## SOWAHB (Ankyrin repeat domain-containing protein SOWAHB), Homo sapiens

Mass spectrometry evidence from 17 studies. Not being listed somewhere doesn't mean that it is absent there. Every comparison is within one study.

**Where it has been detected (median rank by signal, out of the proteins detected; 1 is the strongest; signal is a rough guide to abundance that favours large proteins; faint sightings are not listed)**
• NCI-H2030 cells [#2400 of 6200 (1 study)]
• skeletal muscle [#2300 of 5100 (1 study)]
• metastatic pancreatic ductal adenocarcinoma tumor [#2900 of 7000 (1 study)]
• colon organoids [#3000 of 6800 (1 study)]
• organotypic epidermis [#4200 of 6700 (1 study)]
• prefrontal cortex [#4900 of 8500 (1 study)]
• LNCaP AI cells [#4600 of 6700 (1 study)]
• HEK293 cells [#7100 of 11000 (1 study)]
• HCT116 cells [#7400 of 11000 (1 study)]
• LS180 cells [#7500 of 11000 (1 study)]

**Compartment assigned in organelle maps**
• nucleus [NCI-H1975 cells]

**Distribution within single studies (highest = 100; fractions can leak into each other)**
• SUM185PE cells 100, MDA-MB-468 cells 87, HCC1937 cells 58, HCC1599 cells 55, down to BT-549 cells 34

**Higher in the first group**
• osteogenic induction for 14 days vs growth medium (day 0), control shRNA cells [human ASC/TERT1 adipose-derived mesenchymal stem cells carrying a control shRNA vector]: quantified only in shCtrl day 14 (n=3)
• day 7 of differentiation vs day 0 iPSCs [human Ff-I01 iPSCs differentiated into hepatocyte-like cells in 2D culture]: 2.9-fold (n=3)
• day 9 of differentiation vs day 0 iPSCs [human Ff-I01 iPSCs differentiated into hepatocyte-like cells in 2D culture]: 4.6-fold (n=3)
• day 11 of differentiation vs day 0 iPSCs [human Ff-I01 iPSCs differentiated into hepatocyte-like cells in 2D culture]: 6.7-fold (n=3)
• day 13 of differentiation vs day 0 iPSCs [human Ff-I01 iPSCs differentiated into hepatocyte-like cells in 2D culture]: 8.3-fold (n=3)
• day 21 of differentiation vs day 0 iPSCs [human Ff-I01 iPSCs differentiated into hepatocyte-like cells in 2D culture]: 11-fold (n=3)

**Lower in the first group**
• squamous cell carcinoma vs adenocarcinoma [early-stage non-small cell lung cancer tumours]: 1.4-fold (n=32)
• large cell neuroendocrine carcinoma vs adenocarcinoma [early-stage non-small cell lung cancer tumours]: 1.5-fold (n=10)

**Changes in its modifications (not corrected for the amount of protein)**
• S166 phosphorylation (A6NEL2): MRTX1257 (72 h) vs DMSO [human NCI-H358 lung cancer cells]: 1.6-fold higher (n=4)
• S258 phosphorylation (A6NEL2): 10% serum (10 min) vs untreated [human DLD-1 cells]: 2.7-fold higher (n=4)
• S271 phosphorylation (A6NEL2): MRTX1257 (72 h) vs DMSO [human NCI-H358 lung cancer cells]: 1.5-fold higher (n=4)
• S271 phosphorylation (A6NEL2): cisplatin for 24 h vs untreated, V5-CT45 cells [human OVCAR5 ovarian cancer cells]: 2.4-fold lower (n=4)
• S450 phosphorylation (A6NEL2): 10% serum (10 min) vs untreated [human DLD-1 cells]: 2.1-fold lower (n=4)
• S450 and/or S452 phosphorylation (A6NEL2): ETC-159 (56 h) vs vehicle [orthotopic xenograft tumours of human HPAF-II pancreatic cancer cells in NSG mice]: 2.2-fold higher (n=5)
• S454 phosphorylation (A6NEL2): 10% serum (10 min) vs untreated [human DLD-1 cells]: 1.7-fold lower (n=4)
• S566 phosphorylation (A6NEL2): 10% serum (10 min) vs untreated [human DLD-1 cells]: 24-fold higher (n=4)
• S740 phosphorylation (A6NEL2): 10% serum (10 min) vs untreated [human DLD-1 cells]: 4-fold lower (n=4)
• S741 phosphorylation (A6NEL2): 10% serum (10 min) vs untreated [human DLD-1 cells]: 2.3-fold lower (n=4)
• Y735 phosphorylation (A6NEL2): 10% serum (10 min) vs untreated [human BT-474 cells]: 14-fold higher (n=4)